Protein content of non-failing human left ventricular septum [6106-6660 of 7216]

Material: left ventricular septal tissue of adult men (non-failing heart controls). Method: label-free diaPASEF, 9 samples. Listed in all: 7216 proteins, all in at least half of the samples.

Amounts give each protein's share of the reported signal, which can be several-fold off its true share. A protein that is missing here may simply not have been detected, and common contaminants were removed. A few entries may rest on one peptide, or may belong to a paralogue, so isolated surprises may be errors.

MAPK12 [P53778]: 4.2 ppm; GPN3 [Q9UHW5]: 4.2 ppm; CTBS [Q01459]: 4.2 ppm; EXOSC10 [Q01780]: 4.2 ppm; ELOA [Q14241]: 4.2 ppm; SHFL [Q9NUL5]: 4.2 ppm; VXN [Q8TAG6]: 4.2 ppm; RNASET2 [O00584]: 4.2 ppm; SCARA5 [Q6ZMJ2]: 4.2 ppm; SIDT2 [Q8NBJ9]: 4.2 ppm; EDIL3 [O43854]: 4.2 ppm; CRTAP [O75718]: 4.2 ppm; STEEP1 [Q9H5V9]: 4.2 ppm; MTUS1 [Q9ULD2]: 4.2 ppm; LOXL2 [Q9Y4K0]: 4.2 ppm; EBAG9 [O00559]: 4.2 ppm; PLCG2 [P16885]: 4.2 ppm.
YPEL5 [P62699]: 4.2 ppm; EFNA5 [P52803]: 4.2 ppm; SLFN5 [Q08AF3]: 4.2 ppm; NDFIP1 [Q9BT67]: 4.2 ppm; NOP10 [Q9NPE3]: 4.2 ppm; STX10 [O60499]: 4.2 ppm; MTA1 [Q13330]: 4.2 ppm; JCAD [Q9P266]: 4.1 ppm; FEM1B [Q9UK73]: 4.1 ppm; SIGMAR1 [Q99720]: 4.1 ppm; IFRD2 [Q12894]: 4.1 ppm; DOCK6 [Q96HP0]: 4.1 ppm; RCOR1 [Q9UKL0]: 4.1 ppm; ARGLU1 [Q9NWB6]: 4.1 ppm; HEATR6 [Q6AI08]: 4.1 ppm; CYTH1 [Q15438]: 4.1 ppm; DVL3 [Q92997]: 4.1 ppm.
USHBP1 [Q8N6Y0]: 4.1 ppm; SAP30BP [Q9UHR5]: 4.1 ppm; HMCN2 [Q8NDA2]: 4.1 ppm; PIK3IP1 [Q96FE7]: 4.1 ppm; RBPJ [Q06330]: 4.1 ppm; STX11 [O75558]: 4.1 ppm; TENM2 [Q9NT68]: 4.1 ppm; NISCH [Q9Y2I1]: 4.1 ppm; KCNJ2 [P63252]: 4.1 ppm; NTN1 [O95631]: 4.1 ppm; METTL2B [Q6P1Q9]: 4.1 ppm; FAM120C [Q9NX05]: 4.1 ppm; CYP4V2 [Q6ZWL3]: 4.1 ppm; MUC5B [Q9HC84]: 4.1 ppm; PLEKHG1 [Q9ULL1]: 4.1 ppm; FKBP11 [Q9NYL4]: 4.1 ppm; TRIM38 [O00635]: 4.1 ppm.
AKAP11 [Q9UKA4]: 4.1 ppm; KLHDC3 [Q9BQ90]: 4.1 ppm; ANTXR1 [Q9H6X2]: 4.1 ppm; PRMT3 [O60678]: 4.1 ppm; MYOZ1 [Q9NP98]: 4.1 ppm; STXBP2 [Q15833]: 4.1 ppm; CTDP1 [Q9Y5B0]: 4.1 ppm; NOB1 [Q9ULX3]: 4.1 ppm; TCIRG1 [Q13488]: 4.1 ppm; ADGRL2 [O95490]: 4.1 ppm; CLDN5 [O00501]: 4.1 ppm; IL6ST [P40189]: 4.1 ppm; COX16 [Q9P0S2]: 4.1 ppm; FBXO45 [P0C2W1]: 4.1 ppm; SMCR8 [Q8TEV9]: 4 ppm; POF1B [Q8WVV4]: 4 ppm; PNMA1 [Q8ND90]: 4 ppm.
NPR2 [P20594]: 4 ppm; IPO8 [O15397]: 4 ppm; FHOD1 [Q9Y613]: 4 ppm; DNAJC25 [Q9H1X3]: 4 ppm; NFIX [Q14938]: 4 ppm; CCDC73 [Q6ZRK6]: 4 ppm; FNDC8 [Q8TC99]: 4 ppm; CPEB4 [Q17RY0]: 4 ppm; POLE3 [Q9NRF9]: 4 ppm; CLC [Q05315]: 4 ppm; PARP12 [Q9H0J9]: 4 ppm; DGKA [P23743]: 4 ppm; ADAMTSL2 [Q86TH1]: 4 ppm; GPC4 [O75487]: 4 ppm; PPIL4 [Q8WUA2]: 4 ppm; ATP9B [O43861]: 4 ppm; NPM3 [O75607]: 4 ppm.
IL18 [Q14116]: 4 ppm; RASA3 [Q14644]: 4 ppm; WDR59 [Q6PJI9]: 4 ppm; RBMS2 [Q15434]: 4 ppm; PBX3 [P40426]: 4 ppm; LPCAT1 [Q8NF37]: 4 ppm; MAN1A2 [O60476]: 4 ppm; CCDC92 [Q53HC0]: 4 ppm; DDX50 [Q9BQ39]: 4 ppm; CRNKL1 [Q9BZJ0]: 4 ppm; HID1 [Q8IV36]: 4 ppm; PALD1 [Q9ULE6]: 4 ppm; MED4 [Q9NPJ6]: 4 ppm; ARHGEF10 [O15013]: 4 ppm; MED9 [Q9NWA0]: 4 ppm; LAMA3 [Q16787]: 4 ppm; CYP26A1 [O43174]: 4 ppm.
RAB11FIP1 [Q6WKZ4]: 4 ppm; RHBDF2 [Q6PJF5]: 4 ppm; CTTNBP2NL [Q9P2B4]: 4 ppm; GNG10 [P50151]: 4 ppm; CPN1 [P15169]: 4 ppm; STS [P08842]: 3.9 ppm; ACAN [P16112]: 3.9 ppm; NECTIN1 [Q15223]: 3.9 ppm; HACE1 [Q8IYU2]: 3.9 ppm; ANKH [Q9HCJ1]: 3.9 ppm; IGHD [P01880]: 3.9 ppm; FCGRT [P55899]: 3.9 ppm; PCP2 [Q8IVA1]: 3.9 ppm; PANK2 [Q9BZ23]: 3.9 ppm; SLC39A7 [Q92504]: 3.9 ppm; CCNY [Q8ND76]: 3.9 ppm; MRM1 [Q6IN84]: 3.9 ppm.
SNX8 [Q9Y5X2]: 3.9 ppm; BMPR1A [P36894]: 3.9 ppm; INSYN2A [Q6ZSG2]: 3.9 ppm; EBNA1BP2 [Q99848]: 3.9 ppm; ANAPC4 [Q9UJX5]: 3.9 ppm; NEDD4L [Q96PU5]: 3.9 ppm; CCDC85C [A6NKD9]: 3.9 ppm; CHCHD5 [Q9BSY4]: 3.9 ppm; ARHGEF15 [O94989]: 3.9 ppm; PPCDC [Q96CD2]: 3.9 ppm; TNFAIP8 [O95379]: 3.9 ppm; SART1 [O43290]: 3.9 ppm; C8orf88 [P0DMB2]: 3.9 ppm; KLHL24 [Q6TFL4]: 3.9 ppm; ATRX [P46100]: 3.9 ppm; ZMIZ1 [Q9ULJ6]: 3.9 ppm; HERC1 [Q15751]: 3.9 ppm.
ZSCAN18 [Q8TBC5]: 3.9 ppm; MANBA [O00462]: 3.9 ppm; FAS [P25445]: 3.9 ppm; MCC [P23508]: 3.9 ppm; ZNF22 [P17026]: 3.9 ppm; HDAC7 [Q8WUI4]: 3.9 ppm; SRGN [P10124]: 3.9 ppm; ZFAND6 [Q6FIF0]: 3.9 ppm; MCM3 [P25205]: 3.9 ppm; TAPBPL [Q9BX59]: 3.9 ppm; AUP1 [Q9Y679]: 3.9 ppm; SRSF6 [Q13247]: 3.8 ppm; YIPF6 [Q96EC8]: 3.8 ppm; IL27RA [Q6UWB1]: 3.8 ppm; GTF3C4 [Q9UKN8]: 3.8 ppm; GTF3C1 [Q12789]: 3.8 ppm; SUPT6H [Q7KZ85]: 3.8 ppm.
COL5A1 [P20908]: 3.8 ppm; GSTA4 [O15217]: 3.8 ppm; IDNK [Q5T6J7]: 3.8 ppm; AIFM2 [Q9BRQ8]: 3.8 ppm; MAPKAP1 [Q9BPZ7]: 3.8 ppm; TRIM33 [Q9UPN9]: 3.8 ppm; GAS7 [O60861]: 3.8 ppm; MTRR [Q9UBK8]: 3.8 ppm; DNAAF10 [Q96MX6]: 3.8 ppm; HOGA1 [Q86XE5]: 3.8 ppm; IGKV1-16 [P04430]: 3.8 ppm; YY1 [P25490]: 3.8 ppm; CTF1 [Q16619]: 3.8 ppm; UNC50 [Q53HI1]: 3.8 ppm; NAT10 [Q9H0A0]: 3.8 ppm; DEPDC5 [O75140]: 3.8 ppm; XAB2 [Q9HCS7]: 3.8 ppm.
SLC25A32 [Q9H2D1]: 3.8 ppm; ZMAT2 [Q96NC0]: 3.8 ppm; BECN1 [Q14457]: 3.8 ppm; SLC43A2 [Q8N370]: 3.8 ppm; ASPG [Q86U10]: 3.8 ppm; EIF2D [P41214]: 3.8 ppm; SMARCD2 [Q92925]: 3.8 ppm; MRGBP [Q9NV56]: 3.8 ppm; AFAP1L2 [Q8N4X5]: 3.8 ppm; TSR1 [Q2NL82]: 3.8 ppm; SP3 [Q02447]: 3.7 ppm; PCNT [O95613]: 3.7 ppm; MRPL34 [Q9BQ48]: 3.7 ppm; OSBPL2 [Q9H1P3]: 3.7 ppm; CFAP298 [P57076]: 3.7 ppm; NFATC1 [O95644]: 3.7 ppm; IGHMBP2 [P38935]: 3.7 ppm.
ICOSLG [O75144]: 3.7 ppm; YEATS4 [O95619]: 3.7 ppm; MYO5A [Q9Y4I1]: 3.7 ppm; TMEM209 [Q96SK2]: 3.7 ppm; ABL1 [P00519]: 3.7 ppm; SOS2 [Q07890]: 3.7 ppm; P3H1 [Q32P28]: 3.7 ppm; METTL13 [Q8N6R0]: 3.7 ppm; PLXND1 [Q9Y4D7]: 3.7 ppm; CPNE8 [Q86YQ8]: 3.7 ppm; JMY [Q8N9B5]: 3.7 ppm; MBOAT2 [Q6ZWT7]: 3.7 ppm; HEXIM1 [O94992]: 3.7 ppm; EVI5L [Q96CN4]: 3.7 ppm; MORF4L1 [Q9UBU8]: 3.7 ppm; CRISP3 [P54108]: 3.7 ppm; ARAP3 [Q8WWN8]: 3.7 ppm.
SCGN [O76038]: 3.7 ppm; GPAT4 [Q86UL3]: 3.7 ppm; HLA-E [P13747]: 3.7 ppm; SMAD5 [Q99717]: 3.7 ppm; WDR7 [Q9Y4E6]: 3.7 ppm; HSPA13 [P48723]: 3.7 ppm; FLI1 [Q01543]: 3.7 ppm; ATP9A [O75110]: 3.7 ppm; FSD1L [Q9BXM9]: 3.7 ppm; MBLAC1 [A4D2B0]: 3.7 ppm; OAF [Q86UD1]: 3.7 ppm; SCAI [Q8N9R8]: 3.7 ppm; TDP2 [O95551]: 3.7 ppm; PIH1D1 [Q9NWS0]: 3.7 ppm; GASK1B [Q6UWH4]: 3.7 ppm; POMP [Q9Y244]: 3.7 ppm; VMA22 [Q96NT0]: 3.7 ppm.
SELP [P16109]: 3.6 ppm; ABCA6 [Q8N139]: 3.6 ppm; SRC [P12931]: 3.6 ppm; PLSCR4 [Q9NRQ2]: 3.6 ppm; PIK3C2A [O00443]: 3.6 ppm; CEP63 [Q96MT8]: 3.6 ppm; GALNT1 [Q10472]: 3.6 ppm; EXOSC1 [Q9Y3B2]: 3.6 ppm; FTSJ3 [Q8IY81]: 3.6 ppm; KIF13B [Q9NQT8]: 3.6 ppm; UNC13D [Q70J99]: 3.6 ppm; METTL3 [Q86U44]: 3.6 ppm; COX10 [Q12887]: 3.6 ppm; HEG1 [Q9ULI3]: 3.6 ppm; RPS6KA1 [Q15418]: 3.6 ppm; FMO3 [P31513]: 3.6 ppm; TRIM65 [Q6PJ69]: 3.6 ppm.
NEFM [P07197]: 3.6 ppm; GTPBP3 [Q969Y2]: 3.6 ppm; TTC27 [Q6P3X3]: 3.6 ppm; WIPF3 [A6NGB9]: 3.6 ppm; CCPG1 [Q9ULG6]: 3.6 ppm; LEMD3 [Q9Y2U8]: 3.6 ppm; ZMYND11 [Q15326]: 3.6 ppm; CNTN1 [Q12860]: 3.6 ppm; RPP30 [P78346]: 3.6 ppm; IFIT2 [P09913]: 3.6 ppm; CKMT1A [P12532]: 3.6 ppm; TM2D2 [Q9BX73]: 3.6 ppm; CWF19L1 [Q69YN2]: 3.6 ppm; MED15 [Q96RN5]: 3.6 ppm; FAM107B [Q9H098]: 3.6 ppm; ANKRD40 [Q6AI12]: 3.6 ppm; IGHV3-21 [A0A0B4J1V1]: 3.6 ppm.
EPB41L5 [Q9HCM4]: 3.6 ppm; RDH10 [Q8IZV5]: 3.6 ppm; STK10 [O94804]: 3.6 ppm; TRIO [O75962]: 3.6 ppm; INTS2 [Q9H0H0]: 3.6 ppm; PNPLA7 [Q6ZV29]: 3.6 ppm; KIAA0319L [Q8IZA0]: 3.6 ppm; DNAJC17 [Q9NVM6]: 3.6 ppm; LILRB5 [O75023]: 3.6 ppm; DNAAF2 [Q9NVR5]: 3.6 ppm; LTN1 [O94822]: 3.6 ppm; TMEM222 [Q9H0R3]: 3.6 ppm; KCNK1 [O00180]: 3.6 ppm; ERAP2 [Q6P179]: 3.6 ppm; TCAF1 [Q9Y4C2]: 3.5 ppm; SKI [P12755]: 3.5 ppm; DBH [P09172]: 3.5 ppm.
KRR1 [Q13601]: 3.5 ppm; MMRN1 [Q13201]: 3.5 ppm; GHDC [Q8N2G8]: 3.5 ppm; CCDC80 [Q76M96]: 3.5 ppm; VEGFA [P15692]: 3.5 ppm; RPAP1 [Q9BWH6]: 3.5 ppm; VSIG4 [Q9Y279]: 3.5 ppm; TPSAB1 [Q15661]: 3.5 ppm; APOL3 [O95236]: 3.5 ppm; LRRC14 [Q15048]: 3.5 ppm; ELOF1 [P60002]: 3.5 ppm; FAM110B [Q8TC76]: 3.5 ppm; ARHGAP26 [Q9UNA1]: 3.5 ppm; R3HDM2 [Q9Y2K5]: 3.5 ppm; LDLRAP1 [Q5SW96]: 3.5 ppm; FKBP14 [Q9NWM8]: 3.5 ppm; ESRRA [P11474]: 3.5 ppm.
INTS3 [Q68E01]: 3.5 ppm; KCMF1 [Q9P0J7]: 3.5 ppm; ABL2 [P42684]: 3.5 ppm; THOC7 [Q6I9Y2]: 3.5 ppm; ATP13A3 [Q9H7F0]: 3.5 ppm; CACUL1 [Q86Y37]: 3.5 ppm; CHRAC1 [Q9NRG0]: 3.5 ppm; NEO1 [Q92859]: 3.5 ppm; WDR81 [Q562E7]: 3.5 ppm; HHLA2 [Q9UM44]: 3.5 ppm; DTWD2 [Q8NBA8]: 3.5 ppm; ZC3H13 [Q5T200]: 3.5 ppm; ARID1B [Q8NFD5]: 3.5 ppm; FGFR1OP2 [Q9NVK5]: 3.5 ppm; POLR3B [Q9NW08]: 3.5 ppm; MAP7D3 [Q8IWC1]: 3.5 ppm; ANGEL1 [Q9UNK9]: 3.5 ppm.
CASP6 [P55212]: 3.5 ppm; FBXW5 [Q969U6]: 3.5 ppm; CTU1 [Q7Z7A3]: 3.5 ppm; PZP [P20742]: 3.5 ppm; TERF2 [Q15554]: 3.5 ppm; NUDT7 [P0C024]: 3.5 ppm; IMMP2L [Q96T52]: 3.5 ppm; TSPAN2 [O60636]: 3.5 ppm; IGKV1D-13/IGKV1-13 [A0A0B4J2D9]: 3.5 ppm; SGSM1 [Q2NKQ1]: 3.5 ppm; ABCA9 [Q8IUA7]: 3.5 ppm; PLXDC1 [Q8IUK5]: 3.5 ppm; CCND2 [P30279]: 3.5 ppm; SHPK [Q9UHJ6]: 3.5 ppm; RHOQ [P17081]: 3.4 ppm; POP1 [Q99575]: 3.4 ppm; SYK [P43405]: 3.4 ppm.
ZDHHC17 [Q8IUH5]: 3.4 ppm; HSD11B1 [P28845]: 3.4 ppm; LIG3 [P49916]: 3.4 ppm; DGAT1 [O75907]: 3.4 ppm; PCIF1 [Q9H4Z3]: 3.4 ppm; FBXO4 [Q9UKT5]: 3.4 ppm; PARG [Q86W56]: 3.4 ppm; ARFRP1 [Q13795]: 3.4 ppm; PDZD2 [O15018]: 3.4 ppm; SLPI [P03973]: 3.4 ppm; ZC3H7A [Q8IWR0]: 3.4 ppm; DPH1 [Q9BZG8]: 3.4 ppm; PRKD1 [Q15139]: 3.4 ppm; RPS6KA5 [O75582]: 3.4 ppm; PDSS2 [Q86YH6]: 3.4 ppm; MSH6 [P52701]: 3.4 ppm; PSMG3 [Q9BT73]: 3.4 ppm.
MIB1 [Q86YT6]: 3.4 ppm; PTMA [P06454]: 3.4 ppm; AP5M1 [Q9H0R1]: 3.4 ppm; CWC27 [Q6UX04]: 3.4 ppm; NELFCD [Q8IXH7]: 3.4 ppm; IKBKB [O14920]: 3.4 ppm; UTP20 [O75691]: 3.4 ppm; CHAMP1 [Q96JM3]: 3.4 ppm; RNASEH2C [Q8TDP1]: 3.4 ppm; BMERB1 [Q96MC5]: 3.4 ppm; SRPK3 [Q9UPE1]: 3.4 ppm; SELENOM [Q8WWX9]: 3.4 ppm; CEBPB [P17676]: 3.4 ppm; EDEM3 [Q9BZQ6]: 3.4 ppm; PCDHB10/PCDHB5/PCDHB4/… [Q9UN67]: 3.4 ppm; HK3 [P52790]: 3.3 ppm; TRRAP [Q9Y4A5]: 3.3 ppm.
RHAG [Q02094]: 3.3 ppm; SLC4A7 [Q9Y6M7]: 3.3 ppm; PDZRN3 [Q9UPQ7]: 3.3 ppm; NFASC [O94856]: 3.3 ppm; CYB5R2 [Q6BCY4]: 3.3 ppm; PHF3 [Q92576]: 3.3 ppm; FNBP4 [Q8N3X1]: 3.3 ppm; BNIP3 [Q12983]: 3.3 ppm; PRKCG [P05129]: 3.3 ppm; MTMR14 [Q8NCE2]: 3.3 ppm; CIBAR1 [A1XBS5]: 3.3 ppm; GRK5 [P34947]: 3.3 ppm; NFKB2 [Q00653]: 3.3 ppm; SLU7 [O95391]: 3.3 ppm; PTPRS [Q13332]: 3.3 ppm; ZFYVE27 [Q5T4F4]: 3.3 ppm; CD274 [Q9NZQ7]: 3.3 ppm.
C1orf53 [Q5VUE5]: 3.3 ppm; NCAM2 [O15394]: 3.3 ppm; PI16 [Q6UXB8]: 3.3 ppm; THNSL2 [Q86YJ6]: 3.3 ppm; SH3BP5L [Q7L8J4]: 3.3 ppm; NSUN4 [Q96CB9]: 3.3 ppm; CD302 [Q8IX05]: 3.3 ppm; LSP1 [P33241]: 3.3 ppm; PTPN3 [P26045]: 3.3 ppm; CHM [P24386]: 3.3 ppm; EHMT1 [Q9H9B1]: 3.3 ppm; RFC2 [P35250]: 3.3 ppm; TMEM168 [Q9H0V1]: 3.3 ppm; AHSP [Q9NZD4]: 3.3 ppm; FOXJ3 [Q9UPW0]: 3.3 ppm; LAS1L [Q9Y4W2]: 3.3 ppm; ALKBH3 [Q96Q83]: 3.3 ppm.
SLCO2A1 [Q92959]: 3.3 ppm; NCOA7 [Q8NI08]: 3.3 ppm; CNOT2 [Q9NZN8]: 3.3 ppm; RAB28 [P51157]: 3.3 ppm; SHBG [P04278]: 3.3 ppm; PLAC9 [Q5JTB6]: 3.3 ppm; PLEKHG5 [O94827]: 3.3 ppm; NOMO1 [Q15155]: 3.3 ppm; CAMLG [P49069]: 3.3 ppm; ADAM23 [O75077]: 3.2 ppm; GTPBP8 [Q8N3Z3]: 3.2 ppm; CRIM1 [Q9NZV1]: 3.2 ppm; YTHDC2 [Q9H6S0]: 3.2 ppm; GAP43 [P17677]: 3.2 ppm; FBXW8 [Q8N3Y1]: 3.2 ppm; IGHV3-53 [P01767]: 3.2 ppm; SLC15A4 [Q8N697]: 3.2 ppm.
TEX2 [Q8IWB9]: 3.2 ppm; SYDE1 [Q6ZW31]: 3.2 ppm; NFYA [P23511]: 3.2 ppm; FAAH [O00519]: 3.2 ppm; ERBB4 [Q15303]: 3.2 ppm; MFSD6 [Q6ZSS7]: 3.2 ppm; ABCC3 [O15438]: 3.2 ppm; RWDD2B [P57060]: 3.2 ppm; NUP210 [Q8TEM1]: 3.2 ppm; RLIG1 [Q8N999]: 3.2 ppm; CD82 [P27701]: 3.2 ppm; FAM3A [P98173]: 3.2 ppm; PBX1 [P40424]: 3.2 ppm; EEPD1 [Q7L9B9]: 3.2 ppm; FBXO38 [Q6PIJ6]: 3.2 ppm; PRKCE [Q02156]: 3.2 ppm; GATAD2A [Q86YP4]: 3.2 ppm.
ZC3H4 [Q9UPT8]: 3.2 ppm; HIC1 [Q14526]: 3.2 ppm; ALDH1L2 [Q3SY69]: 3.2 ppm; UBL3 [O95164]: 3.2 ppm; IRF3 [Q14653]: 3.2 ppm; C6orf89 [Q6UWU4]: 3.2 ppm; RBMS3 [Q6XE24]: 3.2 ppm; YTHDF1 [Q9BYJ9]: 3.2 ppm; PRKCH [P24723]: 3.2 ppm; KCTD9 [Q7L273]: 3.2 ppm; SLC40A1 [Q9NP59]: 3.2 ppm; NAAA [Q02083]: 3.2 ppm; TRUB2 [O95900]: 3.2 ppm; WRAP73 [Q9P2S5]: 3.1 ppm; OSBP2 [Q969R2]: 3.1 ppm; TBL3 [Q12788]: 3.1 ppm; RBM42 [Q9BTD8]: 3.1 ppm.
SCAP [Q12770]: 3.1 ppm; SMG5 [Q9UPR3]: 3.1 ppm; INTS7 [Q9NVH2]: 3.1 ppm; NPPB [P16860]: 3.1 ppm; KLHDC8B [Q8IXV7]: 3.1 ppm; HSP90AA5P [Q58FG0]: 3.1 ppm; CYP2U1 [Q7Z449]: 3.1 ppm; CNNM4 [Q6P4Q7]: 3.1 ppm; GNPNAT1 [Q96EK6]: 3.1 ppm; SYN2 [Q92777]: 3.1 ppm; ELANE [P08246]: 3.1 ppm; LONP2 [Q86WA8]: 3.1 ppm; ABHD17B [Q5VST6]: 3.1 ppm; MRPL57 [Q9BQC6]: 3.1 ppm; NOP9 [Q86U38]: 3.1 ppm; SNX16 [P57768]: 3.1 ppm; IGKV1-8 [A0A0C4DH67]: 3.1 ppm.
PLXNA4 [Q9HCM2]: 3.1 ppm; MBD2 [Q9UBB5]: 3.1 ppm; TEX10 [Q9NXF1]: 3.1 ppm; OTUD7B [Q6GQQ9]: 3.1 ppm; TRIM2 [Q9C040]: 3.1 ppm; RNF25 [Q96BH1]: 3.1 ppm; WDFY2 [Q96P53]: 3.1 ppm; CNOT6L [Q96LI5]: 3.1 ppm; ANAPC5 [Q9UJX4]: 3.1 ppm; TUBB3 [Q13509]: 3.1 ppm; IDUA [P35475]: 3.1 ppm; GATA6 [Q92908]: 3.1 ppm; PPP1R9B [Q96SB3]: 3 ppm; CDC123 [O75794]: 3 ppm; ACSL6 [Q9UKU0]: 3 ppm; LDB2 [O43679]: 3 ppm; CA13 [Q8N1Q1]: 3 ppm.
ZCCHC8 [Q6NZY4]: 3 ppm; CMTM6 [Q9NX76]: 3 ppm; DOP1B [Q9Y3R5]: 3 ppm; ZC3HC1 [Q86WB0]: 3 ppm; SELENON [Q9NZV5]: 3 ppm; QRICH1 [Q2TAL8]: 3 ppm; NMRK2 [Q9NPI5]: 3 ppm; WAPL [Q7Z5K2]: 3 ppm; HECTD4 [Q9Y4D8]: 3 ppm; POLD2 [P49005]: 3 ppm; TXNL4B [Q9NX01]: 3 ppm; HMGCS1 [Q01581]: 3 ppm; MSRB1 [Q9NZV6]: 3 ppm; ERICH5 [Q6P6B1]: 3 ppm; LIN9 [Q5TKA1]: 3 ppm; GEMIN7 [Q9H840]: 3 ppm; MKLN1 [Q9UL63]: 3 ppm.
AMOTL2 [Q9Y2J4]: 3 ppm; PIGN [O95427]: 3 ppm; WASF3 [Q9UPY6]: 3 ppm; TCEA3 [O75764]: 3 ppm; DNAJC28 [Q9NX36]: 3 ppm; NLE1 [Q9NVX2]: 3 ppm; SERGEF [Q9UGK8]: 3 ppm; POLR2D [O15514]: 3 ppm; ITGA2 [P17301]: 3 ppm; UBR2 [Q8IWV8]: 3 ppm; PPP4R2 [Q9NY27]: 3 ppm; CCM2 [Q9BSQ5]: 3 ppm; ALOX5 [P09917]: 3 ppm; NFX1 [Q12986]: 3 ppm; CASP10 [Q92851]: 3 ppm; CEACAM1 [P13688]: 3 ppm; GGACT [Q9BVM4]: 3 ppm.
NSMAF [Q92636]: 3 ppm; SDF4 [Q9BRK5]: 3 ppm; LIN7A [O14910]: 3 ppm; C4orf54 [D6RIA3]: 3 ppm; MIGA1 [Q8NAN2]: 3 ppm; PAK1IP1 [Q9NWT1]: 3 ppm; TMEM131 [Q92545]: 3 ppm; L1TD1 [Q5T7N2]: 3 ppm; EPG5 [Q9HCE0]: 3 ppm; MRFAP1 [Q9Y605]: 3 ppm; FDFT1 [P37268]: 2.9 ppm; LIPT1 [Q9Y234]: 2.9 ppm; PROC [P04070]: 2.9 ppm; SEC23B [Q15437]: 2.9 ppm; CNOT10 [Q9H9A5]: 2.9 ppm; TFIP11 [Q9UBB9]: 2.9 ppm; INTS14 [Q96SY0]: 2.9 ppm.
DOP1A [Q5JWR5]: 2.9 ppm; B4GALT7 [Q9UBV7]: 2.9 ppm; N4BP1 [O75113]: 2.9 ppm; MTSS1 [O43312]: 2.9 ppm; WDR73 [Q6P4I2]: 2.9 ppm; AGAP1 [Q9UPQ3]: 2.9 ppm; MINK1 [Q8N4C8]: 2.9 ppm; GET1 [O00258]: 2.9 ppm; DDR2 [Q16832]: 2.9 ppm; TCP11L1 [Q9NUJ3]: 2.9 ppm; NOL6 [Q9H6R4]: 2.9 ppm; CCNYL1 [Q8N7R7]: 2.9 ppm; KAT7 [O95251]: 2.9 ppm; MYO9B [Q13459]: 2.9 ppm; CCN2 [P29279]: 2.9 ppm; ENPP1 [P22413]: 2.9 ppm; APOF [Q13790]: 2.9 ppm.
RXRA [P19793]: 2.9 ppm; YJU2 [Q9BW85]: 2.9 ppm; LTBP3 [Q9NS15]: 2.9 ppm; BLOC1S3 [Q6QNY0]: 2.9 ppm; ARHGAP24 [Q8N264]: 2.9 ppm; DNAJB9 [Q9UBS3]: 2.9 ppm; ITM2A [O43736]: 2.9 ppm; NAT14 [Q8WUY8]: 2.9 ppm; ARG1 [P05089]: 2.9 ppm; ELMO1 [Q92556]: 2.9 ppm; SIGLEC1 [Q9BZZ2]: 2.8 ppm.